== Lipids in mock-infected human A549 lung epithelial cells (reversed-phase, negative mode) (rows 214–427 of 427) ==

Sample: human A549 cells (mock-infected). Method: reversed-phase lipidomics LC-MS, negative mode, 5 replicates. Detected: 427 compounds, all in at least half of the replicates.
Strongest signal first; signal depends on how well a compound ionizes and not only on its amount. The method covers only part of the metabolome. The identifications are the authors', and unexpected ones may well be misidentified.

214. LPE 16:0
215. PI O-16:0_18:1
216. PE O-18:0_20:3
217. FA 26:2
218. PS 18:1_22:1
219. PC O-16:1_16:0
220. PI 18:1_22:6
221. PE O-18:2_22:5
222. PC 18:1_26:1
223. PE 17:0_18:1
224. PC O-18:1_20:4
225. LPE 18:1
226. PG 20:4_22:6
227. SM 44:1;O2
228. PC 18:1_24:1
229. CL 16:1_16:1_16:1_18:2
230. PI 16:0_22:6
231. Cer 18:1;O2/14:0
232. PE O-18:1_22:1
233. PS 20:0_18:1
234. PE O-18:2_22:1
235. PS 18:1_18:2
236. PE 16:1_16:1
237. PC 18:1_22:1
238. PE 16:0_16:0
239. PE 18:1_26:1
240. CL 18:1_18:1_18:1_20:3
241. PE O-20:1_20:4
242. LPE O-18:2
243. PE 16:1_20:4
244. Cer 18:1;O2/26:0
245. PI O-18:1_20:4
246. PG 18:1_16:2
247. PS 18:1_20:4
248. PE 20:1_20:4
249. PI 19:1_20:3
250. PG 18:0_20:3
251. PE O-18:0_18:1
252. SM 42:3;2O
253. PI O-18:1_20:3
254. Cer 18:1;O2/25:0
255. PC O-16:1_20:4
256. PC 18:0_20:3
257. CL 14:0_18:1_16:0_18:1
258. PC 18:1_20:3
259. PE O-18:2_22:2
260. PG 16:0_16:0
261. LPE 20:3
262. CL 17:1_18:1_18:1_18:2
263. Cer 18:1;O2/18:0
264. PE 18:0_22:4
265. CL 18:1_18:2_18:2_18:2
266. PI 16:1_18:2
267. PC 18:0_20:4
268. PI 18:1_22:5
269. PC O-18:0_20:4
270. FA 26:4
271. CL 16:1_18:1_18:1_20:4
272. PC 16:0_26:1
273. PE 22:1_20:4
274. CL 16:1_18:1_17:1_18:2
275. PC O-18:0_20:3
276. PE O-18:2_22:4
277. PE 22:0_20:4
278. PG 18:1_22:4
279. FA 17:0
280. LPE 24:1
281. CL 16:1_16:1_18:2_18:2
282. PE 16:1_18:2
283. PE O-18:1_24:6
284. PG 22:5_22:5
285. CL 16:1_18:1_16:1_20:4
286. PC 26:0_16:1
287. PA 16:0_16:1
288. PC 17:0_18:1
289. PG 22:4_22:6
290. PE 20:0_20:4
291. PE 17:0_16:1
292. PC O-16:1_18:2
293. PG 14:0_22:6
294. LPS 18:0
295. PC 14:1_16:1
296. PC 26:0_18:1
297. PE 17:0_20:4
298. PI 18:1_20:5
299. LPE O-16:0
300. PE O-17:1_20:3
301. CL 18:1_18:2_18:1_20:3
302. PE O-17:1_18:1
303. PE 26:0_18:1
304. PC 18:1_24:2
305. PI 18:1_19:2
306. PE 16:0_20:5
307. LPI 20:3
308. PC O-22:0_18:1
309. PI O-16:0_20:4
310. PC O-16:1_20:3
311. LPE 22:6
312. CL 15:0_18:1_16:1_18:1
313. PI O-16:0_20:3
314. PC 16:0_24:1
315. PI 16:1_20:4
316. LPE 24:0
317. PE 18:1_22:3
318. FA 24:4
319. PE O-16:2_16:1
320. PE 18:0_18:0
321. FA 24:3
322. SM 44:3;O2
323. PC O-16:0_22:6
324. PC 18:1_16:0;O
325. PG 16:1_20:4
326. FA 22:5
327. PE 18:1_22:2
328. PI 20:0_20:3
329. PA 18:1_18:1
330. PE O-20:1_20:3
331. PE O-16:1_17:1
332. PE O-18:1_16:0
333. PC O-18:2_20:4
334. PE O-16:0_22:1
335. PA 16:1_16:1
336. PI 19:0_20:3
337. PE 22:0_16:1
338. LPE O-22:1
339. FA 24:5
340. PE 16:0_18:3
341. CL 14:0_16:1_16:1_16:1
342. PE 18:1_19:1
343. CL 14:0_18:1_14:0_18:1
344. CL 17:0_18:1_16:1_18:1
345. PC 16:0_26:0
346. FA 26:5
347. PA 16:1_18:1
348. PC O-18:1_20:2
349. PC O-18:1_20:3
350. PI 19:1_20:4
351. LPE 22:0
352. CL 16:1_18:1_18:2_20:4
353. PC 18:1_19:1
354. PE 26:0_20:4
355. PE O-18:0_22:3
356. PC 18:1_22:2
357. PI O-18:0_20:3
358. SM 42:2;3O
359. CL 15:0_16:1_17:1_17:1
360. PI 20:1_20:1
361. LPE O-18:0
362. PG 14:0_16:1
363. PG 16:2_22:6
364. PS 16:1_16:1
365. PS 16:0_16:2
366. HBMP 16:0_18:1_18:1
367. CL 16:1_18:2_18:2_18:2
368. PE O-16:1_16:0
369. LPE 22:1
370. PE 14:0_16:0
371. PG 18:3_22:6
372. PE O-18:1_24:5
373. CL 16:1_16:1_16:1_17:1
374. PA 14:0_16:1
375. PE 19:0_20:4
376. HBMP 18:0_16:1_20:2
377. SM 32:0;O2
378. PE 24:0_20:3
379. PE 20:0_20:3
380. PI O-18:1_16:1
381. PC 18:1_22:3
382. PC O-18:1_16:0
383. PI 20:3_18:0;O
384. PE 23:0_18:1
385. SM 40:1;3O
386. PE O-22:1_20:4
387. ST 27:0;O;S
388. PE 14:0_16:1
389. PC 14:0_14:1
390. PE O-18:0_22:1
391. CL 16:1_17:1_16:1_18:2
392. FA 26:3
393. PC 20:1_20:3
394. PI 18:0_20:4;O
395. PG 16:1_18:3
396. PG 14:0_16:0
397. PE 25:0_18:1
398. PI 16:0_14:1
399. HBMP 16:0_18:1_20:1
400. LPE 16:1
401. CL 16:0_18:1_18:0_18:1
402. LPG 18:1
403. CL 18:0_18:1_18:1_18:1
404. LPS 24:0
405. CL 18:1_18:2_18:2_20:3
406. PE 25:0_16:1
407. LPE 26:1
408. LPS 18:1
409. PC 18:0_22:3
410. LPE 18:2
411. SM 40:2;2O
412. PE 20:4_18:0;O
413. SM 30:1;O2
414. LPS 24:1
415. PC O-20:0_20:4
416. LPE 18:3
417. LPE 22:3
418. HBMP 16:1_18:1_22:6
419. LPE O-19:1
420. LPE 24:2
421. CL 17:0_18:1_18:1_18:1
422. PC 16:1_18:0;O
423. PG 16:1_16:2
424. LPS 22:0
425. PC 16:1_16:0;O
426. LPE 22:4
427. LPE 17:0